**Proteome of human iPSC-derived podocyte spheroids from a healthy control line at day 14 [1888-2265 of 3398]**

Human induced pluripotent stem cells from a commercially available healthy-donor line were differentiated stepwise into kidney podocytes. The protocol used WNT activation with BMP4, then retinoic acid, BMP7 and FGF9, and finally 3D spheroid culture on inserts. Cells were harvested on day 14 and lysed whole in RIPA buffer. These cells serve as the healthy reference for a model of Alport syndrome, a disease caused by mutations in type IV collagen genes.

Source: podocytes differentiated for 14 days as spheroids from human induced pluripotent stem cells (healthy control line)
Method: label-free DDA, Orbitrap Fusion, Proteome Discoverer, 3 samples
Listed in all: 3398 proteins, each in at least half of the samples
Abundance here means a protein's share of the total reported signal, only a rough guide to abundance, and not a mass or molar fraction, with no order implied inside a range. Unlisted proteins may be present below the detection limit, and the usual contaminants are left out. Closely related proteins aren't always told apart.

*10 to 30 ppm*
ABAT (4-aminobutyrate aminotransferase, mitochondrial)
ABCF3 (ATP-binding cassette sub-family F member 3)
ABI2 (Abl interactor 2)
ACBD3 (Golgi resident protein GCP60)
ACTBL2 (Beta-actin-like protein 2)
ACTR1B (Beta-centractin)
ACY1 (Aminoacylase-1)
ADRM1 (Proteasomal ubiquitin receptor ADRM1)
AGL (Glycogen debranching enzyme)
AHCTF1 (Protein ELYS)
AKAP8L (A-kinase anchor protein 8-like)
AKR1C1 (Aldo-keto reductase family 1 member C1)
ALDH4A1 (Delta-1-pyrroline-5-carboxylate dehydrogenase, mitochondrial)
ALDOC (Fructose-bisphosphate aldolase C)
ANTXR2 (Anthrax toxin receptor 2)
ANXA4 (Annexin A4)
AP3M1 (AP-3 complex subunit mu-1)
AQR (RNA helicase aquarius)
ARF6 (ADP-ribosylation factor 6)
ARFIP1 (Arfaptin-1)
ARHGAP17 (Rho GTPase-activating protein 17)
ARHGAP35 (Rho GTPase-activating protein 35)
ARHGAP5 (Rho GTPase-activating protein 5)
ARID2 (AT-rich interactive domain-containing protein 2)
ARMT1 (Damage-control phosphatase ARMT1)
ARPC1B (Actin-related protein 2/3 complex subunit 1B)
ARSB (Arylsulfatase B)
ASH2L (Set1/Ash2 histone methyltransferase complex subunit ASH2)
ASNS (Asparagine synthetase [glutamine-hydrolyzing])
BIN1 (Myc box-dependent-interacting protein 1)
BMS1 (Ribosome biogenesis protein BMS1 homolog)
BOP1 (Ribosome biogenesis protein BOP1)
BPHL (Serine hydrolase BPHL)
BPNT1 (3'(2'),5'-bisphosphate nucleotidase 1)
BRD4 (Bromodomain-containing protein 4)
BUD31 (Protein BUD31 homolog)
CADM1 (Cell adhesion molecule 1)
CADM4 (Cell adhesion molecule 4)
CAP2 (Adenylyl cyclase-associated protein 2)
CCDC124 (Coiled-coil domain-containing protein 124)
CCS (Copper chaperone for superoxide dismutase)
CD44 (CD44 antigen)
CDC40 (Pre-mRNA-processing factor 17)
CDC42EP4 (Cdc42 effector protein 4)
CDIPT (CDP-diacylglycerol--inositol 3-phosphatidyltransferase)
CDK9 (Cyclin-dependent kinase 9)
CEP170 (Centrosomal protein of 170 kDa)
CGGBP1 (CGG triplet repeat-binding protein 1)
CHD3 (Chromodomain-helicase-DNA-binding protein 3)
CHLSN (Protein cholesin)
CHORDC1 (Cysteine and histidine-rich domain-containing protein 1)
CIAO2B (Cytosolic iron-sulfur assembly component 2B)
CIP2A (Protein CIP2A)
CISD2 (CDGSH iron-sulfur domain-containing protein 2)
CLPP (ATP-dependent Clp protease proteolytic subunit, mitochondrial)
CLPX (ATP-dependent clpX-like chaperone, mitochondrial)
CMAS (N-acylneuraminate cytidylyltransferase)
CNOT3 (CCR4-NOT transcription complex subunit 3)
COMMD3 (COMM domain-containing protein 3)
COX6B1 (Cytochrome c oxidase subunit 6B1)
CREB1 (Cyclic AMP-responsive element-binding protein 1)
CSNK1D (Casein kinase I isoform delta)
CSRP2 (Cysteine and glycine-rich protein 2)
CSTF3 (Cleavage stimulation factor subunit 3)
CUL1 (Cullin-1)
CYP51A1 (Lanosterol 14-alpha demethylase)
DCPS (m7GpppX diphosphatase)
DDRGK1 (DDRGK domain-containing protein 1)
DDX27 (Probable ATP-dependent RNA helicase DDX27)
DERA (Deoxyribose-phosphate aldolase)
DFFA (DNA fragmentation factor subunit alpha)
DHRS1 (Dehydrogenase/reductase SDR family member 1)
DIAPH1 (Protein diaphanous homolog 1)
DNAAF5 (Dynein axonemal assembly factor 5)
DRAP1 (Dr1-associated corepressor)
DRG2 (Developmentally-regulated GTP-binding protein 2)
ECE1 (Endothelin-converting enzyme 1)
ECHDC1 (Ethylmalonyl-CoA decarboxylase)
EEFSEC (Selenocysteine-specific elongation factor)
EFNB1 (Ephrin-B1)
EIF2B3 (Translation initiation factor eIF2B subunit gamma)
EMC2 (ER membrane protein complex subunit 2)
EMC8 (ER membrane protein complex subunit 8)
EMILIN1 (EMILIN-1)
ENOPH1 (Enolase-phosphatase E1)
ENSA (Alpha-endosulfine)
EPHX2 (Bifunctional epoxide hydrolase 2)
EPS15L1 (Epidermal growth factor receptor substrate 15-like 1)
ERG28 (Ergosterol biosynthetic protein 28 homolog)
ERLIN1 (Erlin-1)
ETHE1 (Persulfide dioxygenase ETHE1, mitochondrial)
EXOC4 (Exocyst complex component 4)
EXOSC9 (Exosome complex component RRP45)
FAHD2A (Oxaloacetate tautomerase FAHD2A, mitochondrial)
FAM234A (Protein FAM234A)
FARP1 (FERM, ARHGEF and pleckstrin domain-containing protein 1)
FIS1 (Mitochondrial fission 1 protein)
FMR1 (Fragile X messenger ribonucleoprotein 1)
FN3KRP (Ketosamine-3-kinase)
FREM2 (FRAS1-related extracellular matrix protein 2)
FTO (Alpha-ketoglutarate-dependent dioxygenase FTO)
FXN (Frataxin, mitochondrial)
FYTTD1 (UAP56-interacting factor)
GADD45GIP1 (Large ribosomal subunit protein mL64)
GALE (UDP-glucose 4-epimerase)
GALK1 (Galactokinase)
GALNT2 (Polypeptide N-acetylgalactosaminyltransferase 2)
GBF1 (Golgi-specific brefeldin A-resistance guanine nucleotide exchange factor 1)
GCSH (Glycine cleavage system H protein, mitochondrial)
GFM1 (Elongation factor G, mitochondrial)
GFUS (GDP-L-fucose synthase)
GHITM (Growth hormone-inducible transmembrane protein)
GID8 (Glucose-induced degradation protein 8 homolog)
GINS4 (DNA replication complex GINS protein SLD5)
GIPC1 (PDZ domain-containing protein GIPC1)
GIT1 (ARF GTPase-activating protein GIT1)
GLA (Alpha-galactosidase A)
GLS (Glutaminase kidney isoform, mitochondrial)
GNA13 (Guanine nucleotide-binding protein subunit alpha-13)
GNG12 (Guanine nucleotide-binding protein G(I)/G(S)/G(O) subunit gamma-12)
GOLIM4 (Golgi integral membrane protein 4)
GPC3 (Glypican-3)
GPHN (Gephyrin)
GRWD1 (Glutamate-rich WD repeat-containing protein 1)
GSK3B (Glycogen synthase kinase-3 beta)
GSS (Glutathione synthetase)
GTF3C3 (General transcription factor 3C polypeptide 3)
HBS1L (HBS1-like protein)
HDHD5 (Haloacid dehalogenase-like hydrolase domain-containing 5)
HMG20A (High mobility group protein 20A)
HMGN5 (High mobility group nucleosome-binding domain-containing protein 5)
HMOX2 (Heme oxygenase 2)
HPF1 (Histone PARylation factor 1)
IFT25 (Intraflagellar transport protein 25 homolog)
IMP3 (U3 small nucleolar ribonucleoprotein protein IMP3)
INF2 (Inverted formin-2)
INTS3 (Integrator complex subunit 3)
IPO8 (Importin-8)
ITGA1 (Integrin alpha-1)
ITPA (Inosine triphosphate pyrophosphatase)
IVD (Isovaleryl-CoA dehydrogenase, mitochondrial)
KIAA1217 (Sickle tail protein homolog)
KIF1B (Kinesin-like protein KIF1B)
KIF4A (Chromosome-associated kinesin KIF4A)
KPNA6 (Importin subunit alpha-7)
LARP1 (La-related protein 1)
LARP7 (La-related protein 7)
LCLAT1 (Lysocardiolipin acyltransferase 1)
LCMT1 (Leucine carboxyl methyltransferase 1)
LEMD2 (LEM domain-containing protein 2)
LIG1 (DNA ligase 1)
LNPK (Endoplasmic reticulum junction formation protein lunapark)
LPCAT1 (Lysophosphatidylcholine acyltransferase 1)
LRBA (Lipopolysaccharide-responsive and beige-like anchor protein)
LSM1 (U6 snRNA-associated Sm-like protein LSm1)
LUC7L (Putative RNA-binding protein Luc7-like 1)
M6PR (Cation-dependent mannose-6-phosphate receptor)
MACROD1 (ADP-ribose glycohydrolase MACROD1)
MAD1L1 (Mitotic spindle assembly checkpoint protein MAD1)
MAK16 (Protein MAK16 homolog)
MAOA (Amine oxidase [flavin-containing] A)
MAP2K1 (Dual specificity mitogen-activated protein kinase kinase 1)
MAPK14 (Mitogen-activated protein kinase 14)
MARCHF5 (E3 ubiquitin-protein ligase MARCHF5)
MAVS (Mitochondrial antiviral-signaling protein)
MBD3 (Methyl-CpG-binding domain protein 3)
MCFD2 (Multiple coagulation factor deficiency protein 2)
MCRIP1 (Mapk-regulated corepressor-interacting protein 1)
MEAK7 (MTOR-associated protein MEAK7)
METAP1 (Methionine aminopeptidase 1)
MEX3A (RNA-binding protein MEX3A)
MFN2 (Mitofusin-2)
MKI67 (Proliferation marker protein Ki-67)
MLF2 (Myeloid leukemia factor 2)
MMS19 (MMS19 nucleotide excision repair protein homolog)
MOB1B (MOB kinase activator 1B)
MRPL13 (Large ribosomal subunit protein uL13m)
MRPL17 (Large ribosomal subunit protein bL17m)
MRPL18 (Large ribosomal subunit protein uL18m)
MRPL2 (Large ribosomal subunit protein uL2m)
MRPL21 (Large ribosomal subunit protein bL21m)
MRPL22 (Large ribosomal subunit protein uL22m)
MRPL41 (Large ribosomal subunit protein mL41)
MRPL44 (Large ribosomal subunit protein mL44)
MRPL46 (Large ribosomal subunit protein mL46)
MRPL50 (Large ribosomal subunit protein mL50)
MRPS16 (Small ribosomal subunit protein bS16m)
MRPS18B (Small ribosomal subunit protein mS40)
MRPS2 (Small ribosomal subunit protein uS2m)
MRPS35 (Small ribosomal subunit protein mS35)
MRPS9 (Small ribosomal subunit protein uS9m)
MSI2 (RNA-binding protein Musashi homolog 2)
MTA3 (Metastasis-associated protein MTA3)
MTOR (Serine/threonine-protein kinase mTOR)
MTX1 (Metaxin-1)
MVK (Mevalonate kinase)
MYCBP (c-Myc-binding protein)
NAXE (NAD(P)H-hydrate epimerase)
NBAS (NBAS subunit of NRZ tethering complex)
NCAPH (Condensin complex subunit 2)
NDUFAF3 (NADH dehydrogenase [ubiquinone] 1 alpha subcomplex assembly factor 3)
NDUFS7 (NADH dehydrogenase [ubiquinone] iron-sulfur protein 7, mitochondrial)
NELFA (Negative elongation factor A)
NIBAN2 (Protein Niban 2)
NOL6 (Nucleolar protein 6)
NOSIP (Nitric oxide synthase-interacting protein)
NPLOC4 (Nuclear protein localization protein 4 homolog)
NPM3 (Nucleoplasmin-3)
NR0B1 (Nuclear receptor subfamily 0 group B member 1)
NRAS (GTPase NRas)
NRDC (Nardilysin)
NRF1 (Nuclear respiratory factor 1)
NRM (Nurim)
NRP2 (Neuropilin-2)
NUDCD1 (NudC domain-containing protein 1)
NUDT16L1 (Tudor-interacting repair regulator protein)
NUP153 (Nuclear pore complex protein Nup153)
NUP188 (Nucleoporin NUP188)
NUP37 (Nucleoporin Nup37)
NUP58 (Nucleoporin p58/p45)
NUP85 (Nuclear pore complex protein Nup85)
OARD1 (ADP-ribose glycohydrolase OARD1)
PACSIN3 (Protein kinase C and casein kinase substrate in neurons protein 3)
PAF1 (RNA polymerase II-associated factor 1 homolog)
PAK4 (Serine/threonine-protein kinase PAK 4)
PAXX (Protein PAXX)
PCCA (Propionyl-CoA carboxylase alpha chain, mitochondrial)
PCCB (Propionyl-CoA carboxylase beta chain, mitochondrial)
PCYT2 (Ethanolamine-phosphate cytidylyltransferase)
PDLIM1 (PDZ and LIM domain protein 1)
PDLIM7 (PDZ and LIM domain protein 7)
PDPR (Pyruvate dehydrogenase phosphatase regulatory subunit, mitochondrial)
PELO (Protein pelota homolog)
PEX14 (Peroxisomal membrane protein PEX14)
PFDN4 (Prefoldin subunit 4)
PHC2 (Polyhomeotic-like protein 2)
PHIP (PH-interacting protein)
PITRM1 (Presequence protease, mitochondrial)
PITX2 (Pituitary homeobox 2)
PKN2 (Serine/threonine-protein kinase N2)
PLXNA2 (Plexin-A2)
PML (Protein PML)
PMM2 (Phosphomannomutase 2)
PNPT1 (Polyribonucleotide nucleotidyltransferase 1, mitochondrial)
POFUT2 (GDP-fucose protein O-fucosyltransferase 2)
POLB (DNA polymerase beta)
POSTN (Periostin)
POU2F1 (POU domain, class 2, transcription factor 1)
PPIF (Peptidyl-prolyl cis-trans isomerase F, mitochondrial)
PPIL4 (Peptidyl-prolyl cis-trans isomerase-like 4)
PPM1A (Protein phosphatase 1A)
PPM1B (Protein phosphatase 1B)
PPM1F (Protein phosphatase 1F)
PPME1 (Protein phosphatase methylesterase 1)
PPP1R10 (Serine/threonine-protein phosphatase 1 regulatory subunit 10)
PPP2R5C (Serine/threonine-protein phosphatase 2A 56 kDa regulatory subunit gamma isoform)
PPP4R3A (Serine/threonine-protein phosphatase 4 regulatory subunit 3A)
PPP6C (Serine/threonine-protein phosphatase 6 catalytic subunit)
PPP6R3 (Serine/threonine-protein phosphatase 6 regulatory subunit 3)
PPWD1 (Peptidylprolyl isomerase domain and WD repeat-containing protein 1)
PRIM2 (DNA primase large subunit)
PRPF3 (U4/U6 small nuclear ribonucleoprotein Prp3)
PRPF4 (U4/U6 small nuclear ribonucleoprotein Prp4)
PRPS2 (Ribose-phosphate pyrophosphokinase 2)
PRRC1 (Protein PRRC1)
PRRC2A (Protein PRRC2A)
PSMD9 (26S proteasome non-ATPase regulatory subunit 9)
PTDSS2 (Phosphatidylserine synthase 2)
PUM1 (Pumilio homolog 1)
PURB (Transcriptional regulator protein Pur-beta)
QRICH1 (Transcriptional regulator QRICH1)
RAB11FIP1 (Rab11 family-interacting protein 1)
RAB13 (Ras-related protein Rab-13)
RAB1A (Ras-related protein Rab-1A)
RAB23 (Ras-related protein Rab-23)
RAB3GAP1 (Rab3 GTPase-activating protein catalytic subunit)
RAB4A (Ras-related protein Rab-4A)
RAB5B (Ras-related protein Rab-5B)
RAB9A (Ras-related protein Rab-9A)
RABL3 (Rab-like protein 3)
RAD23A (UV excision repair protein RAD23 homolog A)
RALA (Ras-related protein Ral-A)
RALB (Ras-related protein Ral-B)
RBM17 (Splicing factor 45)
RFC2 (Replication factor C subunit 2)
RHOC (Rho-related GTP-binding protein RhoC)
RHOT1 (Mitochondrial Rho GTPase 1)
RHOT2 (Mitochondrial Rho GTPase 2)
RNF2 (E3 ubiquitin-protein ligase RING2)
RNF20 (E3 ubiquitin-protein ligase BRE1A)
RPL19 (Large ribosomal subunit protein eL19)
RRAGD (Ras-related GTP-binding protein D)
RRP12 (RRP12-like protein)
RRP9 (U3 small nucleolar RNA-interacting protein 2)
RSRC2 (Arginine/serine-rich coiled-coil protein 2)
RTCA (RNA 3'-terminal phosphate cyclase)
RTF1 (RNA polymerase-associated protein RTF1 homolog)
SAP30BP (SAP30-binding protein)
SCLY (Selenocysteine lyase)
SCYL1 (N-terminal kinase-like protein)
SDF2 (Stromal cell-derived factor 2)
SDF4 (45 kDa calcium-binding protein)
SEC24B (Protein transport protein Sec24B)
SEL1L (Protein sel-1 homolog 1)
SERPINA3 (Alpha-1-antichymotrypsin)
SGPL1 (Sphingosine-1-phosphate lyase 1)
SH3GLB1 (Endophilin-B1)
SHMT1 (Serine hydroxymethyltransferase, cytosolic)
SHPK (Sedoheptulokinase)
SKIC3 (Superkiller complex protein 3)
SLC25A4 (ADP/ATP translocase 1)
SLC35A4 (SLC35A4 upstream open reading frame protein)
SMARCAD1 (SWI/SNF-related matrix-associated actin-dependent regulator of chromatin subfamily A containing DEAD/H box 1)
SMARCD3 (SWI/SNF-related matrix-associated actin-dependent regulator of chromatin subfamily D member 3)
SMNDC1 (Survival of motor neuron-related-splicing factor 30)
SMPD4 (Sphingomyelin phosphodiesterase 4)
SNRPB2 (U2 small nuclear ribonucleoprotein B'')
SPART (Spartin)
SPC25 (Kinetochore protein Spc25)
SRSF4 (Serine/arginine-rich splicing factor 4)
STAG1 (Cohesin subunit SA-1)
STAG2 (Cohesin subunit SA-2)
STAM (Signal transducing adapter molecule 1)
STAU1 (Double-stranded RNA-binding protein Staufen homolog 1)
STOM (Stomatin)
STRBP (Spermatid perinuclear RNA-binding protein)
STRN3 (Striatin-3)
SUDS3 (Sin3 histone deacetylase corepressor complex component SDS3)
TAF15 (TATA-binding protein-associated factor 2N)
TAX1BP3 (Tax1-binding protein 3)
TBC1D13 (TBC1 domain family member 13)
TBL2 (Transducin beta-like protein 2)
THOC1 (THO complex subunit 1)
TIGAR (Fructose-2,6-bisphosphatase TIGAR)
TIMM23 (Mitochondrial import inner membrane translocase subunit Tim23)
TIMM8A (Mitochondrial import inner membrane translocase subunit Tim8 A)
TM9SF2 (Transmembrane 9 superfamily member 2)
TMCO1 (Calcium load-activated calcium channel)
TMED4 (Transmembrane emp24 domain-containing protein 4)
TMEM11 (Transmembrane protein 11, mitochondrial)
TOM1 (Target of Myb1 membrane trafficking protein)
TOMM34 (Mitochondrial import receptor subunit TOM34)
TPX2 (Targeting protein for Xklp2)
TRAPPC3 (Trafficking protein particle complex subunit 3)
TRIP13 (Pachytene checkpoint protein 2 homolog)
TRNT1 (CCA tRNA nucleotidyltransferase 1, mitochondrial)
TSR1 (Pre-rRNA-processing protein TSR1 homolog)
TUBA1C (Tubulin alpha-1C chain)
TUBGCP3 (Gamma-tubulin complex component 3)
TXLNA (Alpha-taxilin)
TXN2 (Thioredoxin, mitochondrial)
TYMS (Thymidylate synthase)
UBE2E3 (Ubiquitin-conjugating enzyme E2 E3)
UBE2L6 (Ubiquitin/ISG15-conjugating enzyme E2 L6)
UBE2R2 (Ubiquitin-conjugating enzyme E2 R2)
UBE2Z (Ubiquitin-conjugating enzyme E2 Z)
UCHL3 (Ubiquitin carboxyl-terminal hydrolase isozyme L3)
UFD1 (Ubiquitin recognition factor in ER-associated degradation protein 1)
UNC119B (Protein unc-119 homolog B)
UNC45A (Protein unc-45 homolog A)
USP24 (Ubiquitin carboxyl-terminal hydrolase 24)
VASP (Vasodilator-stimulated phosphoprotein)
VMA21 (Vacuolar ATPase assembly integral membrane protein VMA21)
VPS25 (Vacuolar protein-sorting-associated protein 25)
VPS33A (Vacuolar protein sorting-associated protein 33A)
VPS4A (Vacuolar protein sorting-associated protein 4A)
VWA5A (von Willebrand factor A domain-containing protein 5A)
WDR12 (Ribosome biogenesis protein WDR12)
WDR36 (WD repeat-containing protein 36)
WDR70 (WD repeat-containing protein 70)
WLS (Protein wntless homolog)
WNK1 (Serine/threonine-protein kinase WNK1)
XXYLT1 (Xyloside xylosyltransferase 1)
YTHDF2 (YTH domain-containing family protein 2)
ZC3HC1 (Zinc finger C3HC-type protein 1)
ZMYM2 (Zinc finger MYM-type protein 2)
ZMYND8 (MYND-type zinc finger-containing chromatin reader ZMYND8)
ZW10 (Centromere/kinetochore protein zw10 homolog)